## Zinc finger CCCH domain-containing protein 15 homolog (CG8635) in Drosophila melanogaster

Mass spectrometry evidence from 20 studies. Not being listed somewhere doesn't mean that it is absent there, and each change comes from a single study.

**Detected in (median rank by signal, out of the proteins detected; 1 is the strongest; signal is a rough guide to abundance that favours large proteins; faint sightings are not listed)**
* embryo	#410 of 1600 (1 study)
* testis	#1000 of 5700 (1 study)
* S2 cells	#630 of 1400 (1 study)
* S2 cells (Drosophila melanogaster with Cricket paralysis virus)	#630 of 1400 (1 study)
* flight muscle	#860 of 2200 (1 study)
* S2R+ cells	#1400 of 4200 (1 study)
* larva	#1600 of 5100 (2 studies)
* whole body	#1600 of 4900 (2 studies, 1100 to 2200)
* prepupa	#2300 of 6900 (1 study)
* midgut	#1500 of 2400 (1 study)
* head	#2300 of 5300 (3 studies, 440 to 2300)
* preblastoderm embryo extract	#1600 of 2500 (1 study)

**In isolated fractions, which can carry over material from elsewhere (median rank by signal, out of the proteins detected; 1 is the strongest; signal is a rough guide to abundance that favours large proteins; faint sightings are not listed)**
* L2-4 cells, soluble nuclear extract	#300 of 3800 (1 study)
* L2-4 cells, chromatin	#370 of 3400 (1 study)
* embryo, nucleus	#430 of 3600 (1 study)
* L2-4 cells, cytoplasm	#670 of 3300 (1 study)
* S2 cells, lipid droplets	#1000 of 4100 (1 study)
* L2-4 cells, membranes	#1000 of 3900 (1 study)

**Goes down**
* POLγ exonuclease-deficient mtDNA mutator vs tamas wild-type control — fat body of third instar Drosophila melanogaster larvae — 1.8-fold (n=4)

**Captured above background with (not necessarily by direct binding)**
* NTAP-Ph pull-down vs mock pull-down — anti-protein A pull-downs from cryo-milled Drosophila melanogaster embryos — 3.1-fold (n=3)
* Golgi Mgat2-TurboID vs lacZ without TurboID — NeutrAvidin pull-downs of biotinylated proteins from fat body of non-ablated Drosophila melanogaster larvae, sampled at the 0 h time point — 11-fold (n=3)
* cytosolic V5-TurboID vs lacZ without TurboID — NeutrAvidin pull-downs of biotinylated proteins from fat body of non-ablated Drosophila melanogaster larvae, sampled at the 0 h time point — 260-fold (n=3)
* UV crosslinked vs non-crosslinked — oligo-dT polyA+ RNA pull-downs from Drosophila S2 cells — 3.2-fold (n=3)
* Cmb:GFP with GFP nanobody-TurboID vs flies without Cmb:GFP — streptavidin pull-downs from testes lysates of Drosophila expressing GFP nanobody-TurboID — 2.6-fold (n=3)